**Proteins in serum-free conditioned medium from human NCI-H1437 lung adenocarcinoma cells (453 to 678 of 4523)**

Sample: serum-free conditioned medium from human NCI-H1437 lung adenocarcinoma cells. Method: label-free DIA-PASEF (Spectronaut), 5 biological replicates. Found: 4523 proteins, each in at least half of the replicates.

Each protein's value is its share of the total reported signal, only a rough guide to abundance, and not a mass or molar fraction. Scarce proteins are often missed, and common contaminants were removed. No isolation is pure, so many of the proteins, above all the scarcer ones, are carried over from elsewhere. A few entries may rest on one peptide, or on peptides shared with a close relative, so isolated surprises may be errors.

symbol,protein_id,name,amount (%),found_in
ERP44,Q9BS26,Endoplasmic reticulum resident protein 44,0.037,5/5
NPM1,P06748,Nucleophosmin,0.037,5/5
RUVBL1,Q9Y265,RuvB-like 1,0.037,5/5
CNPY2,Q9Y2B0,Protein canopy homolog 2,0.037,5/5
TPM4,P67936,Tropomyosin alpha-4 chain,0.037,5/5
CALR,P27797,Calreticulin,0.037,5/5
PTGR1,Q14914,Prostaglandin reductase 1,0.037,5/5
GALNT7,Q86SF2,N-acetylgalactosaminyltransferase 7,0.037,5/5
LTBP1,Q14766,Latent-transforming growth factor beta-binding protein 1,0.037,5/5
NRP1,O14786,Neuropilin-1,0.037,5/5
MAT2A,P31153,S-adenosylmethionine synthase isoform type-2,0.037,5/5
GSS,P48637,Glutathione synthetase,0.037,5/5
TGM2,P21980,Protein-glutamine gamma-glutamyltransferase 2,0.037,5/5
SRXN1,Q9BYN0,Sulfiredoxin-1,0.037,5/5
LYPD3,O95274,Ly6/PLAUR domain-containing protein 3,0.037,5/5
NUDT5,Q9UKK9,ADP-sugar pyrophosphatase,0.037,5/5
STC2,O76061,Stanniocalcin-2,0.037,5/5
ACTN1,P12814,Alpha-actinin-1,0.036,5/5
RIDA,P52758,2-iminobutanoate/2-iminopropanoate deaminase,0.036,5/5
TARS1,P26639,"Threonine--tRNA ligase 1, cytoplasmic",0.036,5/5
IGFBPL1,Q8WX77,Insulin-like growth factor-binding protein-like 1,0.036,5/5
AK2,P54819,"Adenylate kinase 2, mitochondrial",0.036,5/5
RAB1A,P62820,Ras-related protein Rab-1A,0.036,5/5
UBE2V1,Q13404,Ubiquitin-conjugating enzyme E2 variant 1,0.036,5/5
APEH,P13798,Acylamino-acid-releasing enzyme,0.036,5/5
CDK18,Q07002,Cyclin-dependent kinase 18,0.036,5/5
GALNT6,Q8NCL4,Polypeptide N-acetylgalactosaminyltransferase 6,0.036,5/5
RAB11FIP1,Q6WKZ4,Rab11 family-interacting protein 1,0.036,5/5
PCDHGB5,Q9Y5G0,Protocadherin gamma-B5,0.036,5/5
DUT,P33316,"Deoxyuridine 5'-triphosphate nucleotidohydrolase, mitochondrial",0.036,5/5
LSR,Q86X29,Lipolysis-stimulated lipoprotein receptor,0.036,5/5
PNP,P00491,Purine nucleoside phosphorylase,0.036,5/5
AHNAK,Q09666,Neuroblast differentiation-associated protein AHNAK,0.036,5/5
TINAGL1,Q9GZM7,Tubulointerstitial nephritis antigen-like,0.036,5/5
H2AZ1/H2AZ2,P0C0S5,Histone H2A.Z,0.035,5/5
CAPZA1,P52907,F-actin-capping protein subunit alpha-1,0.035,5/5
NUCB2,P80303,Nucleobindin-2,0.035,5/5
CYRIB,Q9NUQ9,CYFIP-related Rac1 interactor B,0.035,5/5
COPB2,P35606,Coatomer subunit beta',0.035,5/5
RPL11,P62913,Large ribosomal subunit protein uL5,0.035,5/5
PSMA3,P25788,Proteasome subunit alpha type-3,0.035,5/5
EIF1AX,P47813,"Eukaryotic translation initiation factor 1A, X-chromosomal",0.035,5/5
RPS5,P46782,Small ribosomal subunit protein uS7,0.035,5/5
SEMA3A,Q14563,Semaphorin-3A,0.035,5/5
UBE2N,P61088,Ubiquitin-conjugating enzyme E2 N,0.034,5/5
LASP1,Q14847,LIM and SH3 domain protein 1,0.034,5/5
PFN2,P35080,Profilin-2,0.034,5/5
LFNG,Q8NES3,"Beta-1,3-N-acetylglucosaminyltransferase lunatic fringe",0.034,5/5
VCL,P18206,Vinculin,0.034,5/5
DHX9,Q08211,ATP-dependent RNA helicase A,0.034,5/5
EIF4EBP1,Q13541,Eukaryotic translation initiation factor 4E-binding protein 1,0.034,5/5
HABP2,Q14520,Factor VII-activating protease,0.034,5/5
FAM3C,Q92520,Protein FAM3C,0.034,5/5
TXNDC5,Q8NBS9,Thioredoxin domain-containing protein 5,0.034,5/5
RPL7,P18124,Large ribosomal subunit protein uL30,0.034,5/5
PHGDH,O43175,D-3-phosphoglycerate dehydrogenase,0.033,5/5
RPS9,P46781,Small ribosomal subunit protein uS4,0.033,5/5
LTBP3,Q9NS15,Latent-transforming growth factor beta-binding protein 3,0.033,5/5
RPLP0,P05388,Large ribosomal subunit protein uL10,0.033,5/5
ESD,P10768,S-formylglutathione hydrolase,0.033,5/5
DPP3,Q9NY33,Dipeptidyl peptidase 3,0.033,5/5
CPS1,P31327,"Carbamoyl-phosphate synthase [ammonia], mitochondrial",0.033,5/5
PTPRK,Q15262,Receptor-type tyrosine-protein phosphatase kappa,0.033,5/5
SFN,P31947,14-3-3 protein sigma,0.032,5/5
PSAT1,Q9Y617,Phosphoserine aminotransferase,0.032,5/5
PRC1,O43663,Protein regulator of cytokinesis 1,0.032,5/5
TPT1,P13693,Translationally-controlled tumor protein,0.032,5/5
MESD,Q14696,LRP chaperone MESD,0.032,5/5
EEF1B2,P24534,Elongation factor 1-beta,0.032,5/5
NKTR,P30414,NK-tumor recognition protein,0.032,5/5
ANG,P03950,Angiogenin,0.032,5/5
JPT2,Q9H910,Jupiter microtubule associated homolog 2,0.032,5/5
ALYREF,Q86V81,THO complex subunit 4,0.031,5/5
CD9,P21926,CD9 antigen,0.031,5/5
FKBP3,Q00688,Peptidyl-prolyl cis-trans isomerase FKBP3,0.031,5/5
DDX39B,Q13838,Spliceosome RNA helicase DDX39B,0.031,5/5
STIP1,P31948,Stress-induced-phosphoprotein 1,0.031,5/5
CD109,Q6YHK3,CD109 antigen,0.031,5/5
PAM,P19021,Peptidyl-glycine alpha-amidating monooxygenase,0.031,5/5
MAN1A1,P33908,"Mannosyl-oligosaccharide 1,2-alpha-mannosidase IA",0.031,5/5
NIT2,Q9NQR4,Omega-amidase NIT2,0.031,5/5
NUDC,Q9Y266,Nuclear migration protein nudC,0.031,5/5
MUC5B,Q9HC84,Mucin-5B,0.031,5/5
ACY1,Q03154,Aminoacylase-1,0.031,5/5
ATP5F1D,P30049,"ATP synthase F(1) complex subunit delta, mitochondrial",0.031,5/5
MYL6,P60660,Myosin light polypeptide 6,0.031,5/5
PACSIN2,Q9UNF0,Protein kinase C and casein kinase substrate in neurons protein 2,0.031,5/5
REXO2,Q9Y3B8,"Oligoribonuclease, mitochondrial",0.031,5/5
RAB18,Q9NP72,Ras-related protein Rab-18,0.031,5/5
CNBP,P62633,CCHC-type zinc finger nucleic acid binding protein,0.031,5/5
QPRT,Q15274,Nicotinate-nucleotide pyrophosphorylase [carboxylating],0.031,5/5
KPNB1,Q14974,Importin subunit beta-1,0.031,5/5
PPCS,Q9HAB8,Phosphopantothenate--cysteine ligase,0.03,5/5
AGA,P20933,N(4)-(beta-N-acetylglucosaminyl)-L-asparaginase,0.03,5/5
MAPRE1,Q15691,Microtubule-associated protein RP/EB family member 1,0.03,5/5
NEO1,Q92859,Neogenin,0.03,5/5
IQGAP1,P46940,Ras GTPase-activating-like protein IQGAP1,0.03,5/5
AGR2,O95994,Anterior gradient protein 2 homolog,0.03,5/5
COL1A1,P02452,Collagen alpha-1(I) chain,0.03,5/5
GBA1,P04062,Lysosomal acid glucosylceramidase,0.03,5/5
PEPD,P12955,Xaa-Pro dipeptidase,0.03,5/5
ADH5,P11766,Alcohol dehydrogenase class-3,0.03,5/5
KHSRP,Q92945,Far upstream element-binding protein 2,0.03,5/5
IDI1,Q13907,Isopentenyl-diphosphate Delta-isomerase 1,0.03,5/5
CDC27,P30260,Cell division cycle protein 27 homolog,0.03,5/5
BLVRA,P53004,Biliverdin reductase A,0.03,5/5
RPL23A,P62750,Large ribosomal subunit protein uL23,0.029,5/5
APOD,P05090,Apolipoprotein D,0.029,5/5
FUS,P35637,RNA-binding protein FUS,0.029,5/5
GSTM2,P28161,Glutathione S-transferase Mu 2,0.029,5/5
ALDH3A1,P30838,"Aldehyde dehydrogenase, dimeric NADP-preferring",0.029,5/5
DDR1,Q08345,Epithelial discoidin domain-containing receptor 1,0.029,5/5
SMS,P52788,Spermine synthase,0.029,5/5
CAPZB,P47756,F-actin-capping protein subunit beta,0.029,5/5
DDB1,Q16531,DNA damage-binding protein 1,0.029,5/5
AHCYL2,Q96HN2,Adenosylhomocysteinase 3,0.029,5/5
OAF,Q86UD1,Out at first protein homolog,0.029,5/5
FAM107B,Q9H098,Protein FAM107B,0.029,5/5
BROX,Q5VW32,BRO1 domain-containing protein BROX,0.029,5/5
HLA-B,P01889,"HLA class I histocompatibility antigen, B alpha chain",0.029,5/5
ARPC2,O15144,Actin-related protein 2/3 complex subunit 2,0.029,5/5
CANX,P27824,Calnexin,0.029,5/5
RNASET2,O00584,Ribonuclease T2,0.029,5/5
C1S,P09871,Complement C1s subcomponent,0.028,5/5
SSB,P05455,Lupus La protein,0.028,5/5
S100A8,P05109,Protein S100-A8,0.028,5/5
GARS1,P41250,Glycine--tRNA ligase,0.028,5/5
SORD,Q00796,Sorbitol dehydrogenase,0.028,5/5
HAPLN1,P10915,Hyaluronan and proteoglycan link protein 1,0.028,5/5
RARS1,P54136,"Arginine--tRNA ligase, cytoplasmic",0.028,5/5
CCT3,P49368,T-complex protein 1 subunit gamma,0.028,5/5
NOMO3/NOMO1/NOMO2,P69849,BOS complex subunit NOMO3,0.028,5/5
RAB5A,P20339,Ras-related protein Rab-5A,0.028,5/5
NAGLU,P54802,Alpha-N-acetylglucosaminidase,0.028,5/5
ABHD14B,Q96IU4,Putative protein-lysine deacylase ABHD14B,0.028,5/5
NMB,P08949,Neuromedin-B,0.028,5/5
RPS23,P62266,Small ribosomal subunit protein uS12,0.028,5/5
FAT2,Q9NYQ8,Protocadherin Fat 2,0.028,3/5
DDX5,P17844,Probable ATP-dependent RNA helicase DDX5,0.028,5/5
RPL17,P18621,Large ribosomal subunit protein uL22,0.028,5/5
MTPN,P58546,Myotrophin,0.028,5/5
RTN4,Q9NQC3,Reticulon-4,0.027,5/5
ARPC1B,O15143,Actin-related protein 2/3 complex subunit 1B,0.027,5/5
CACYBP,Q9HB71,Calcyclin-binding protein,0.027,5/5
ACP1,P24666,Low molecular weight phosphotyrosine protein phosphatase,0.027,5/5
IL18,Q14116,Interleukin-18,0.027,5/5
DPYSL2,Q16555,Dihydropyrimidinase-related protein 2,0.027,5/5
ST14,Q9Y5Y6,Suppressor of tumorigenicity 14 protein,0.027,5/5
ARPC3,O15145,Actin-related protein 2/3 complex subunit 3,0.027,5/5
TNC,P24821,Tenascin,0.027,5/5
WDR77,Q9BQA1,Methylosome protein WDR77,0.027,5/5
PSMC1,P62191,26S proteasome regulatory subunit 4,0.027,5/5
TBCA,O75347,Tubulin-specific chaperone A,0.027,5/5
PSME2,Q9UL46,Proteasome activator complex subunit 2,0.027,5/5
RPL5,P46777,Large ribosomal subunit protein uL18,0.027,5/5
HSPH1,Q92598,Heat shock protein 105 kDa,0.027,5/5
PRPS2,P11908,Ribose-phosphate pyrophosphokinase 2,0.027,5/5
NECTIN1,Q15223,Nectin-1,0.026,5/5
RPS18,P62269,Small ribosomal subunit protein uS13,0.026,5/5
SFPQ,P23246,"Splicing factor, proline- and glutamine-rich",0.026,5/5
NAXE,Q8NCW5,NAD(P)H-hydrate epimerase,0.026,5/5
SDCBP,O00560,Syntenin-1,0.026,5/5
SIPA1L1,O43166,Signal-induced proliferation-associated 1-like protein 1,0.026,4/5
LYPLA1,O75608,Acyl-protein thioesterase 1,0.026,5/5
GALNT2,Q10471,Polypeptide N-acetylgalactosaminyltransferase 2,0.026,5/5
RPS25,P62851,Small ribosomal subunit protein eS25,0.026,5/5
CTBS,Q01459,Di-N-acetylchitobiase,0.026,5/5
CCT7,Q99832,T-complex protein 1 subunit eta,0.026,5/5
UBE2I,P63279,SUMO-conjugating enzyme UBC9,0.026,5/5
AARS1,P49588,"Alanine--tRNA ligase, cytoplasmic",0.026,5/5
RPS15,P62841,Small ribosomal subunit protein uS19,0.026,5/5
XRCC5,P13010,X-ray repair cross-complementing protein 5,0.026,5/5
FAM53C,Q9NYF3,Protein FAM53C,0.026,5/5
PYGL,P06737,"Glycogen phosphorylase, liver form",0.026,5/5
RPS6,P62753,Small ribosomal subunit protein eS6,0.025,5/5
RPL18,Q07020,Large ribosomal subunit protein eL18,0.025,5/5
CSE1L,P55060,Exportin-2,0.025,5/5
GRHPR,Q9UBQ7,Glyoxylate reductase/hydroxypyruvate reductase,0.025,5/5
RILPL1,Q5EBL4,RILP-like protein 1,0.025,5/5
DNAJB11,Q9UBS4,DnaJ homolog subfamily B member 11,0.025,5/5
LIPA,P38571,Lysosomal acid lipase/cholesteryl ester hydrolase,0.025,5/5
UGP2,Q16851,UTP--glucose-1-phosphate uridylyltransferase,0.025,5/5
CAP1,Q01518,Adenylyl cyclase-associated protein 1,0.025,5/5
GSPT1,P15170,Eukaryotic peptide chain release factor GTP-binding subunit ERF3A,0.025,5/5
RPL13A,P40429,Large ribosomal subunit protein uL13,0.025,5/5
HNRNPF,P52597,Heterogeneous nuclear ribonucleoprotein F,0.025,5/5
TMA7,Q9Y2S6,Translation machinery-associated protein 7,0.025,5/5
MAPK1IP1L,Q8NDC0,MAPK-interacting and spindle-stabilizing protein-like,0.025,5/5
KARS1,Q15046,Lysine--tRNA ligase,0.025,5/5
PPIF,P30405,"Peptidyl-prolyl cis-trans isomerase F, mitochondrial",0.025,5/5
ADAM17,P78536,Disintegrin and metalloproteinase domain-containing protein 17,0.025,5/5
BCAP31,P51572,B-cell receptor-associated protein 31,0.025,5/5
SEPTIN9,Q9UHD8,Septin-9,0.025,5/5
APOE,P02649,Apolipoprotein E,0.025,5/5
HDGFL2,Q7Z4V5,Hepatoma-derived growth factor-related protein 2,0.025,5/5
GLUD1,P00367,"Glutamate dehydrogenase 1, mitochondrial",0.025,5/5
PI3,P19957,Elafin,0.025,5/5
PLS3,P13797,Plastin-3,0.025,5/5
ACTR2,P61160,Actin-related protein 2,0.025,5/5
METRNL,Q641Q3,Meteorin-like protein,0.025,5/5
RCN1,Q15293,Reticulocalbin-1,0.025,5/5
CHORDC1,Q9UHD1,Cysteine and histidine-rich domain-containing protein 1,0.024,5/5
RPS3A,P61247,Small ribosomal subunit protein eS1,0.024,5/5
PRDX3,P30048,"Thioredoxin-dependent peroxide reductase, mitochondrial",0.024,5/5
ADAM15,Q13444,Disintegrin and metalloproteinase domain-containing protein 15,0.024,5/5
NPEPPS,P55786,Puromycin-sensitive aminopeptidase,0.024,5/5
PRMT1,Q99873,Protein arginine N-methyltransferase 1,0.024,5/5
PMM2,O15305,Phosphomannomutase 2,0.024,5/5
ETFA,P13804,"Electron transfer flavoprotein subunit alpha, mitochondrial",0.024,5/5
PGLS,O95336,6-phosphogluconolactonase,0.024,5/5
ANP32B,Q92688,Acidic leucine-rich nuclear phosphoprotein 32 family member B,0.024,5/5
PARVA,Q9NVD7,Alpha-parvin,0.024,5/5
DDAH1,O94760,"N(G),N(G)-dimethylarginine dimethylaminohydrolase 1",0.024,5/5
LAMC2,Q13753,Laminin subunit gamma-2,0.024,5/5
PPP2R1A,P30153,Serine/threonine-protein phosphatase 2A 65 kDa regulatory subunit A alpha isoform,0.024,5/5
EPHB4,P54760,Ephrin type-B receptor 4,0.024,5/5
ETFB,P38117,Electron transfer flavoprotein subunit beta,0.023,5/5
PARP1,P09874,Poly [ADP-ribose] polymerase 1,0.023,5/5
EIF4H,Q15056,Eukaryotic translation initiation factor 4H,0.023,5/5
RPS20,P60866,Small ribosomal subunit protein uS10,0.023,5/5
TSN,Q15631,Translin,0.023,5/5
PDAP1,Q13442,28 kDa heat- and acid-stable phosphoprotein,0.023,5/5
ECH1,Q13011,"Delta(3,5)-Delta(2,4)-dienoyl-CoA isomerase, mitochondrial",0.023,5/5
RPL31,P62899,Large ribosomal subunit protein eL31,0.023,5/5
PTBP1,P26599,Polypyrimidine tract-binding protein 1,0.023,5/5
EIF2A,Q9BY44,Eukaryotic translation initiation factor 2A,0.023,5/5